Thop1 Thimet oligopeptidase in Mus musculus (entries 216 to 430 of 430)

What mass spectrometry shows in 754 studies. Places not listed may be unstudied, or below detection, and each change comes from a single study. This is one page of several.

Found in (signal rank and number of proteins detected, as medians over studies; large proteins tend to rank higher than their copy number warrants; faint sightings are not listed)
  thymus  #1800 of 7800 (3 studies, 990 to 2400)
  colon epithelial cells  #1400 of 4700 (5 studies, 880 to 2200)
  gonadal adipose tissue  #1600 of 6400 (1 study)
  tibialis anterior muscle  #1000 of 2400 (2 studies, 890 to 1100)
  pre-B cells  #1100 of 3000 (2 studies, 880 to 1400)
  kidney (Mus musculus with Mouse kidney parvovirus)  #950 of 2100 (1 study)
  cecum  #1400 of 4200 (1 study)
  gastrocnemius muscle  #1200 of 3100 (6 studies, 870 to 1300)
  kidney medullary cells  #1400 of 4200 (1 study)
  epididymal white adipose tissue  #1600 of 5500 (4 studies, 1100 to 1700)
  distal colon  #1700 of 6000 (1 study)
  granulosa cells  #1200 of 3200 (1 study)
  ileum  #1300 of 3800 (2 studies, 830 to 1900)
  GT1-7 cells  #1300 of 3700 (1 study)
  Pfa1 embryonic fibroblasts  #960 of 1900 (1 study)
  RIL-175 cells  #960 of 1900 (1 study)
  subcutaneous white adipose tissue  #1700 of 6100 (3 studies, 1300 to 1800)
  MutuDC cells  #1800 of 6400 (1 study)
  leukemia stem cells  #1700 of 6100 (2 studies, 1100 to 2300)
  spinal cord macrophages  #2000 of 8400 (1 study)
  kidney  #1700 of 5700 (19 studies, middle half 1500 to 2000)
  nucleus pulposus  #1500 of 4300 (1 study)
  tendon  #1200 of 3000 (2 studies, 290 to 2200)
  left atrium  #1700 of 5300 (2 studies, 1500 to 1800)
  right atrium  #1700 of 5500 (2 studies, 1500 to 1900)
  hematopoietic stem cells  #890 of 1500 (3 studies, 580 to 1300)
  intestinal organoids  #1600 of 4600 (3 studies, 1000 to 1700)
  heart  #1500 of 4200 (25 studies, middle half 1100 to 2000)
  mammary xenograft tumor (Homo sapiens with Mus musculus)  #2100 of 8100 (1 study)
  intestine  #1800 of 6000 (4 studies, 430 to 3400)
  induced regulatory T cells  #1500 of 3800 (1 study)
  abscess interface (Mus musculus with Staphylococcus aureus)  #1100 of 2200 (1 study)
  bone marrow-derived macrophages  #1800 of 5600 (10 studies, middle half 1300 to 2300)
  activated T cells  #1200 of 2300 (1 study)
  medial prefrontal cortex  #1200 of 2400 (1 study)
  proximal colon  #1900 of 5900 (1 study)
  Paneth cells  #1700 of 4600 (1 study)
  EpH4 cells  #1000 of 1800 (1 study)
  brain endothelial cells  #1600 of 4300 (5 studies, 1300 to 2400)
  Hoxb8 progenitor cells  #1700 of 4800 (1 study)
  mixed forebrain culture  #1400 of 3300 (1 study)
  Hepa 1-6 cells  #2000 of 6100 (2 studies, 1300 to 2700)
  Paneth cells (Mus musculus with Salmonella enterica)  #1700 of 4600 (1 study)
  LSK hematopoietic stem and progenitor cells  #990 of 1500 (1 study)
  cardiomyocytes  #1900 of 5800 (2 studies, 1100 to 2800)
  dentate gyrus  #1600 of 3800 (2 studies, 980 to 2200)
  dorsal root ganglion macrophages  #1100 of 1900 (1 study)
  muscle-tendon junction  #1500 of 3400 (1 study)
  colon  #1500 of 3300 (12 studies, middle half 1300 to 1900)
  calvarial osteoblasts  #1900 of 4800 (1 study)
  3T3-L1 adipocytes  #1500 of 3000 (1 study)
  prostate  #1500 of 3100 (2 studies, 1300 to 1700)
  hematopoietic progenitor cells  #2200 of 6600 (1 study)
  cerebrospinal fluid  #1400 of 2800 (1 study)
  KP-1 cells  #1600 of 3600 (1 study)
  osteoclasts  #1600 of 3400 (1 study)
  aorta  #1700 of 4000 (4 studies, 1100 to 2000)
  aortic arch  #1200 of 1900 (2 studies, 950 to 1500)
  left ventricle  #1900 of 4800 (5 studies, 1500 to 2300)
  gonadal white adipocytes  #2400 of 7600 (1 study)
  cancer-associated fibroblasts  #2100 of 5500 (1 study)
  hepatocytes  #2400 of 7600 (3 studies, 1000 to 2600)
  splenic red pulp macrophages  #2300 of 6400 (1 study)
  bone marrow-derived dendritic cells (Mus musculus with Murine coronavirus)  #1400 of 2600 (1 study)
  mast cells  #2300 of 6600 (1 study)
  forearm bone  #2300 of 6400 (1 study)
  small intestine epithelium  #1900 of 4200 (2 studies, 1800 to 2000)
  bone marrow neutrophils  #1800 of 3800 (2 studies, 1600 to 2000)
  bone marrow monocytes  #1900 of 4100 (1 study)
  hepatoma cells  #2700 of 8600 (1 study)
  intestinal epithelial cells  #2500 of 7300 (1 study)
  right ventricle  #2100 of 4900 (3 studies, 1600 to 2100)
  CT26 cells  #1400 of 2100 (1 study)
  liver  #2200 of 5300 (64 studies, middle half 1700 to 2600)
  Hoxb8-derived macrophages  #2200 of 5100 (2 studies, 1800 to 2500)
  circle of Willis  #1900 of 4000 (1 study)
  femur  #2400 of 6200 (1 study)
  synovial fluid  #1300 of 2000 (1 study)
  blood myeloid cells  #2400 of 6000 (1 study)
  J774A.1 cells  #2400 of 5900 (1 study)
  lineage-negative bone marrow cells  #2000 of 4000 (1 study)
  BMA3.1A7 cells  #2300 of 5500 (1 study)
  bone marrow-derived dendritic cells  #1700 of 2900 (2 studies, 1500 to 1900)
  pelvis  #2500 of 6100 (1 study)
  brown adipose tissue  #2200 of 4700 (8 studies, middle half 1500 to 2900)
  macrophages  #2400 of 5500 (2 studies, 1900 to 3000)
  cerebral microvessels  #1600 of 2300 (1 study)
  calvaria  #2300 of 4600 (1 study)
  MIN6 cells  #2500 of 5600 (2 studies, 1700 to 3400)
  glomerulus  #2400 of 5100 (4 studies, 1000 to 3500)
  lymph node fibroblastic reticular cells  #1800 of 2800 (1 study)
  adipose tissue  #2800 of 6500 (1 study)
  pancreatic ductal adenocarcinoma xenograft (Homo sapiens with Mus musculus)  #1800 of 2800 (1 study)
  intestinal crypts  #2200 of 4100 (1 study)
  blood basophils  #2200 of 3700 (1 study)
  Y1 cells  #2200 of 3400 (1 study)
  kidney tubules  #3000 of 6100 (2 studies, 3000 to 3100)
  fetal liver HSPCs  #2500 of 3800 (1 study)
  hippocampal graft (Homo sapiens with Mus musculus)  #3600 of 7600 (1 study)
  Hoxb8-derived neutrophils  #2700 of 3900 (1 study)
  colon epithelium (Mus musculus with Citrobacter rodentium)  #3900 of 6300 (1 study)

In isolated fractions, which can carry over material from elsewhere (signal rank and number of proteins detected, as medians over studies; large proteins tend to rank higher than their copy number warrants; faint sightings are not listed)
  testis, 80S ribosomes  #140 of 1400 (1 study)
  cortical cultures, culture medium  #200 of 2500 (1 study)
  gastrocnemius muscle, soluble fraction  #270 of 4300 (1 study)
  cortical cultures, culture medium (Mus musculus with Human alphaherpesvirus 1)  #220 of 2600 (1 study)
  embryonic stem cells, cytosol  #300 of 3300 (1 study)
  MH-S cells, extracellular vesicles  #370 of 4300 (1 study)
  embryonic fibroblasts, cytoplasm  #280 of 2000 (1 study)
  pancreatic cancer cells, culture medium  #340 of 2800 (1 study)
  mesothelial cells, cytosol  #430 of 4200 (1 study)
  hippocampus, cytosol  #600 of 7800 (1 study)
  cerebral cortex, cytosol  #650 of 8200 (1 study)
  Renca cells, extracellular vesicles  #230 of 840 (1 study)
  SCLC cells, extracellular vesicles  #400 of 2300 (1 study)
  embryonic stem cells, nucleus  #560 of 4200 (1 study)
  skeletal muscle, cytosol  #340 of 1500 (1 study)
  bone marrow c-Kit+ cells, culture medium  #300 of 1000 (1 study)
  primary myoblasts, cytoplasm  #580 of 3800 (1 study)
  astrocytes, culture medium  #590 of 3400 (1 study)
  stem cells, chromatin  #660 of 4300 (1 study)
  cerebral cortex, synaptoneurosomes  #970 of 8600 (1 study)
  cortical neuron soma, soma  #810 of 5800 (1 study)
  brain endothelial cells, culture medium  #510 of 2000 (1 study)
  small intestinal epithelial cells, cytosol  #830 of 4900 (1 study)
  heart left ventricle, soluble fraction  #890 of 5500 (1 study)
  C2C12 cells, cytoplasm  #1100 of 6900 (1 study)
  retina outer nuclear layer, outer nuclear layer  #760 of 3200 (1 study)
  liver, post-nuclear supernatant  #860 of 3800 (1 study)
  retina photoreceptor segments, photoreceptor segments  #780 of 3000 (1 study)
  embryonic stem cells, chromatin  #1100 of 5700 (2 studies, 820 to 1300)
  bone marrow, cytoplasm  #1200 of 7300 (1 study)
  intestinal organoids, mitochondria  #770 of 2700 (1 study)
  inferior colliculus, synaptosome-enriched P2 fraction  #1000 of 4700 (1 study)
  early differentiated embryonic stem cells, chromatin  #1000 of 4200 (1 study)
  cancer-associated fibroblasts, culture medium  #920 of 3400 (1 study)
  epiblast stem cells, chromatin  #1000 of 4000 (1 study)
  T-cell blasts, exosomes  #1000 of 3500 (1 study)
  cortical neuron neurites, neurites  #1200 of 4500 (1 study)
  pancreas, soluble fraction  #1100 of 4000 (1 study)
  brain endothelial cells, extracellular vesicles  #1300 of 4900 (1 study)
  striatum, synaptosomes  #1600 of 7800 (1 study)
  cerebral cortex, synaptosomes  #1500 of 6400 (2 studies, 1100 to 1900)
  hippocampus, synaptosomes  #1500 of 6400 (2 studies, 1000 to 2100)
  brain microvessels, microvascular fragments  #2000 of 9100 (1 study)
  gonadal white adipocytes, culture medium  #1800 of 6900 (1 study)
  bone marrow, membranes  #2600 of 8900 (1 study)

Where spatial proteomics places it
  cytoplasm  liver

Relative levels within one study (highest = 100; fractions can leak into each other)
  brain 100, kidney 54, liver 51
  spleen 100, thymus 77, lung 22
  microglia 100, BV-2 cells 89, cultured microglia 39
  brain 100, kidney 42, liver 42
  brain 100, skeletal muscle 94, stomach 73, bone marrow 73, down to liver 29
  paw skin 100, dorsal root ganglion 39, sciatic nerve 29, dorsal spinal cord 28
  fractions of neural stem cells: cytosol 100, whole 43, nucleus 11
  fractions of 4T1 cells: large extracellular vesicles 100, 2800 g pellet 84, motile vesicles 49, blebbisomes 39, down to small extracellular vesicles 30

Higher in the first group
  trametinib plus nintedanib (3 days) vs untreated, in secreted proteins in concentrated culture supernatant of mouse 9091 pancreatic cancer cells: 2.1× (n=3)
  trametinib plus nintedanib (7 days) vs untreated, in secreted proteins in concentrated culture supernatant of mouse 9091 pancreatic cancer cells: 2.1× (n=3)
  anti-IgM + anti-CD40 (40 h) vs naive, in B cells purified from lymph nodes of adult C57BL/6 mice: 2× (n=3)
  day 3 vs day 0 of reprogramming, wild-type, in mouse embryonic fibroblasts and early iPSC colonies during reprogramming with Yamanaka factors: 3.4× (n=3)
  day 3 vs day 0 of reprogramming, CYLD-deficient, in mouse embryonic fibroblasts and early iPSC colonies during reprogramming with Yamanaka factors: 2.4× (n=3)
  48 h of epiblast-like cell induction vs untreated, in mouse embryonic stem cells (E14TG2a) differentiated towards epiblast-like cells: 1.8× (n=4)
  72 h of epiblast-like cell induction vs untreated, in mouse embryonic stem cells (E14TG2a) differentiated towards epiblast-like cells: 2.1× (n=4)
  serum/LIF steady state vs 2iL ground state, in mouse E14Tg2a embryonic stem cells: 1.6× (n=3)
  epiblast-like stem cells (72 h) vs 2iL ground state, in mouse E14Tg2a embryonic stem cells: 1.7× (n=3)
  2iL to serum/LIF for 3 days vs 2iL, in mouse E14Tg2a embryonic stem cells: 1.8× (n=3)
  2iL to serum/LIF for 7 days vs 2iL, in mouse E14Tg2a embryonic stem cells: 1.7× (n=3)
  hepatocyte Tsc1 knockout with RagA GTP vs wild type, in livers of adult female mice after 24 h fasting: 1.3× (n=4)
  liver-specific Lonp1 knockout vs wild type, in liver of mice: 2× (n=3)
  hepatocyte-specific Atg7 knockout vs control, in cytoplasmic fraction of livers from 3-month-old C57BL/6 mice: 3.1×
  hepatocyte Atg7 knockout with p62 S351A vs control, in cytoplasmic fraction of livers from 3-month-old C57BL/6 mice: 2.6×
  day 21 vs day 7 of osteogenic differentiation, in matrix vesicles isolated from extracellular matrix of MC3T3-E1 mouse osteoblast cultures: 2× (n=3)
  lean-mouse adipocyte EVs (SEC) vs vehicle, in SILAC heavy-labelled mouse MIN6 insulinoma cells: 1.6× (n=4)
  obese-mouse adipocyte EVs (ultracentrifugation) vs vehicle, in SILAC heavy-labelled mouse MIN6 insulinoma cells: 1.5× (n=4)
  valinomycin with oleic acid vs valinomycin alone, in mouse NIH-3T3 fibroblasts: 2.2× (n=3)
  postnatal day 5 vs day 2, in oocytes isolated from mouse ovaries: 1.8× (n=6)

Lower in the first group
  low-quality vs standard-quality feeder layer, medium at 16 h, in conditioned medium of lethally irradiated mouse 3T3-J2 fibroblast feeder cells: 1.8× (n=3)
  blastocyst vs full-grown oocyte, in blastocysts from C57BL/6J female x PWK/PhJ male mice, cultured in vitro from 8-cell embryos vs full-grown oocytes of C57BL/6J female mice: 2.3× (n=2)
  leukemia with heterozygous mutant IL7R vs control pro/pre-B cells, in sorted CD45-intermediate B220-intermediate IgM-negative pro- and pre-B cell precursors from bone marrow of mice: 2.2× (n=3)
  sorafenib vs DMSO, in C2C12 mouse myotubes: 2× (n=3)
  wild-type C. rodentium-attached cells (6 dpi) vs uninfected, in EpCAM+ colonic epithelial cells sorted from distal colon of C57BL/6 mice: 1.4× (n=3)
  CRM12 C. rodentium-attached cells (6 dpi) vs uninfected, in EpCAM+ colonic epithelial cells sorted from distal colon of C57BL/6 mice: 1.4× (n=3)
  CYLD-deficient vs wild-type, day 3 of reprogramming, in mouse embryonic fibroblasts and early iPSC colonies during reprogramming with Yamanaka factors: 3.3× (n=3)
  CYLD-deficient vs wild-type, day 4 of reprogramming, in mouse embryonic fibroblasts and early iPSC colonies during reprogramming with Yamanaka factors: 4.6× (n=3)
  2i + LIF medium vs serum + LIF medium, in 46C mouse embryonic stem cells: 1.6× (n=2)
  4 weeks high-fat diet then 4 weeks chow vs 8 weeks regular chow, in epididymal visceral white adipose tissue of mice: 2× (n=5)
  day 4 neutrophils vs day 0 progenitors, control cells, in neutrophils differentiated from mouse Hoxb8 cells for 4 days vs mouse Hoxb8 cell-derived progenitors, before differentiation: 2× (n=3)
  4 weeks vs 1 week of age, in kidney of C57BL/6J mice: 1.7× (n=10)
  p62 T352A knock-in vs p62 wild type, both with hepatocyte Atg7 knockout, in cytoplasmic fraction of livers from 3-month-old C57BL/6 mice: 2.6×
  lorlatinib vs DMSO, in mouse lung tumor-derived cells expressing Eml4-Alk variant 1: 2.2× (n=4)
  osmotic stress (sucrose 450 mosm/L, 24 h) vs control medium, both mock transfected, in mouse embryonic fibroblast (MEF) cells: 1.8× (n=5)
  osmotic stress (sucrose 450 mosm/L, 24 h) vs control medium, both Bpgm knockdown, in mouse embryonic fibroblast (MEF) cells: 1.6× (n=5)
  4F mini-oocytes (day 21) vs in vivo fully grown oocytes, in oocyte-like cells (mini-oocytes) induced in culture from mouse embryonic stem cells vs fully grown oocytes collected from ovaries of mice: 2.8× (n=3)
  8F mini-oocytes (day 21) vs in vivo fully grown oocytes, in oocyte-like cells (mini-oocytes) induced in culture from mouse embryonic stem cells vs fully grown oocytes collected from ovaries of mice: 3.1× (n=3)
  valinomycin vs vehicle, in mouse NIH-3T3 fibroblasts: 1.7× (n=3)
  Mov10l1 conditional knockout vs littermate control, in testes of adult mice: 1.9× (n=5)

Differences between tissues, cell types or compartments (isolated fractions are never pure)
  MoVes vs small EVs, in extracellular vesicles from mouse 4T1 breast cancer cells: 1.8× higher (n=3)
  MoVes vs large EVs, in extracellular vesicles from mouse 4T1 breast cancer cells: 2.3× lower (n=3)
  brain capillary fraction vs whole brain lysate, in Mus musculus: 3.3× lower (n=4)
  isolated brain endothelial cells vs full brain tissue, in Mus musculus: 1.7× lower (n=4)
  nuclear extract vs cytosolic fraction, in fractions of E14 mouse embryonic stem cells: 5.7× lower (n=2)
  kidney vs brain, in Mus musculus: 1.9× lower (n=2)
  kidney vs brain, in Mus musculus: 2.4× lower (n=2)
  kidney vs liver, ZT7, in Mus musculus nuclear extract: 2.6× higher (n=3)
  kidney vs liver, ZT10, in Mus musculus nuclear extract: 2.1× higher (n=3)
  liver vs brain, in Mus musculus: 2× lower (n=2)
  liver vs brain, in Mus musculus: 2.4× lower (n=2)
  lung vs liver, ZT7, in Mus musculus nuclear extract: 7.5× higher (n=3)
  lung vs liver, ZT10, in Mus musculus nuclear extract: 2.1× higher (n=3)
  nucleus vs whole cell input, in mouse neural stem cells: 3.9× lower (n=4)
  nucleus vs cytosol, in mouse neural stem cells: 9.2× lower (n=4)
  epithelial cell-enriched fraction vs whole jejunum tissue, in Mus musculus: 1.6× lower (n=9)
  TIS vs parental cell lysate, in Mus musculus T-cell blasts: 9.3× lower (n=3)
  exosomes vs parental cell lysate, in Mus musculus T-cell blasts: 4.5× lower (n=3)
  TIS vs parental cell lysate, in Mus musculus T-cell blasts: 12× lower (n=3)

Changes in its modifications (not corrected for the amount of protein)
  S634 phosphorylation (Q8C1A5): pilocarpine-induced status epilepticus vs mock treatment, both 24 h after, diazepam given to both, in hippocampus of adult male C57BL/6N mice: 1.7× higher (n=4)